== Mus musculus Fermt1 (Fermitin family homolog 1) ==

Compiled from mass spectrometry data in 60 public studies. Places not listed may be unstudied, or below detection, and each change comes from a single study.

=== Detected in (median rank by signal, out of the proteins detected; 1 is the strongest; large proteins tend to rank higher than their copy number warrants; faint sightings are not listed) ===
  pancreatic cancer cells [rank 1600 of 7100 (1 study)]
  small cell lung cancer cells [rank 1400 of 5700 (1 study)]
  pancreatic cancer organoids [rank 1400 of 5100 (1 study)]
  gastric epithelial cells [rank 1400 of 4400 (1 study)]
  lung adenocarcinoma cells [rank 1600 of 5500 (1 study)]
  colon epithelium (Mus musculus with Citrobacter rodentium) [rank 1800 of 6300 (1 study)]
  intestinal organoids [rank 1800 of 5300 (2 studies, 1400 to 2300)]
  Paneth cells [rank 1800 of 4600 (1 study)]
  cytotoxic T cells [rank 2300 of 6800 (2 studies, 2200 to 2300)]
  Paneth cells (Mus musculus with Salmonella enterica) [rank 1900 of 4600 (1 study)]
  colon epithelial cells [rank 2200 of 5800 (4 studies, 1000 to 2900)]
  glomerulus [rank 1900 of 4300 (2 studies, 140 to 3600)]
  colon (Mus musculus with Citrobacter rodentium) [rank 2000 of 4700 (1 study)]
  distal colon [rank 2300 of 6000 (1 study)]
  AML12 cells [rank 2000 of 4100 (3 studies, 1700 to 2100)]
  jejunum [rank 2300 of 5400 (3 studies, 2200 to 3000)]
  proximal colon [rank 2500 of 5900 (1 study)]
  intestinal epithelial cells [rank 2700 of 7300 (1 study)]
  colon [rank 2200 of 4800 (7 studies, 1400 to 3600)]
  iKras PDAC cells [rank 2300 of 5100 (1 study)]
  ileum [rank 2900 of 6100 (1 study)]
  small intestine [rank 2900 of 6000 (2 studies, 2500 to 3200)]
  small intestine epithelium [rank 2500 of 4200 (2 studies)]
  kidney [rank 2900 of 6000 (13 studies, middle half 2500 to 3400)]
  intestine [rank 3500 of 7800 (2 studies, 2700 to 4200)]
  stomach [rank 3500 of 7700 (3 studies, 2500 to 3900)]
  large intestine [rank 3600 of 7300 (1 study)]
  LM3 cells [rank 3300 of 5800 (1 study)]
  kidney tubules [rank 3500 of 6100 (2 studies, 3400 to 3600)]
  liver [rank 4500 of 8600 (3 studies, 3900 to 6500)]
  posterior presomitic mesoderm [rank 4400 of 7400 (1 study)]
  anterior presomitic mesoderm [rank 4600 of 7500 (1 study)]
  paw skin [rank 4400 of 6900 (2 studies, 4300 to 4500)]
  brain [rank 4400 of 6600 (3 studies, 3900 to 7100)]
  somites [rank 5200 of 7800 (1 study)]
  glomeruli [rank 6200 of 9700 (1 study)]

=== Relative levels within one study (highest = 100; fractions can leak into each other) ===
  kidney 100, brain 42, liver 33
  kidney 100, liver 26, brain 21
  fractions of 4T1 cells: small extracellular vesicles 100, motile vesicles 47, large extracellular vesicles 27, blebbisomes 26, down to 2800 g pellet 6

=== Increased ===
  4 weeks vs 1 week of age [kidney of C57BL/6J mice]: 1.8x (n=10)
  ethanol vs untreated, in wild-type cells [mouse kidney medullary (KM) cells]: 2.1x (n=3)

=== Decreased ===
  wild-type C. rodentium-attached cells (6 dpi) vs uninfected [EpCAM+ colonic epithelial cells sorted from distal colon of C57BL/6 mice]: 1.8x (n=3)
  CRM12 C. rodentium-attached cells (6 dpi) vs uninfected [EpCAM+ colonic epithelial cells sorted from distal colon of C57BL/6 mice]: 1.8x (n=3)
  ZNG1 mutant vs wild type, both with Beng50 [cultured mouse cells with mutant ZNG1 vs cultured mouse cells with wild-type ZNG1]: 1.5x (n=4)

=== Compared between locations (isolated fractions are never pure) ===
  MoVes vs small EVs [extracellular vesicles from mouse 4T1 breast cancer cells]: 1.9x lower (n=3)
  kidney vs brain [Mus musculus]: 2.4x higher (n=2)
  kidney vs brain [Mus musculus]: 4.7x higher (n=2)
  Lgr5-high cells vs Lgr5-low cells [Mus musculus]: 1.8x higher (n=12)